# PA2540 – Bifunctional alpha/beta hydrolase/class I SAM-dependent methyltransferase in Pseudomonas aeruginosa

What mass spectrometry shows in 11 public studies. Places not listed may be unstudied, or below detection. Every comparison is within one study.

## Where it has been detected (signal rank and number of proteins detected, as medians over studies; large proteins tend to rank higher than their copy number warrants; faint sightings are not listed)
  cultured cells (Pseudomonas aeruginosa with Pseudomonas phage phiKZ): rank 1000 of 3000 (2 studies, 1000 to 1100)
  cultured cells: rank 1200 of 3100 (8 studies, middle half 840 to 1500)
  cultured cells (Pseudomonas aeruginosa with Pseudomonas phage WCHPA-P1): rank 1400 of 3400 (1 study)
  intracellular in epithelial cells (Pseudomonas aeruginosa with Homo sapiens): rank 2600 of 4200 (1 study)

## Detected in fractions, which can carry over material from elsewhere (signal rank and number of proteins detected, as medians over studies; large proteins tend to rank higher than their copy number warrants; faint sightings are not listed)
  cultured cells, extracellular vesicles: rank 310 of 1200 (1 study)

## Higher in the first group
  Pseudomonas aeruginosa clinical isolate LESB58 grown in cation-adjusted Mueller-Hinton broth | carbenicillin (4 h) vs untreated 4 h control | 8.8-fold (n=4)

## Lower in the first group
  Pseudomonas aeruginosa clinical isolate LESB58 grown in cation-adjusted Mueller-Hinton broth | hydrogen peroxide (2 h) vs untreated 2 h control | 1.9-fold (n=4)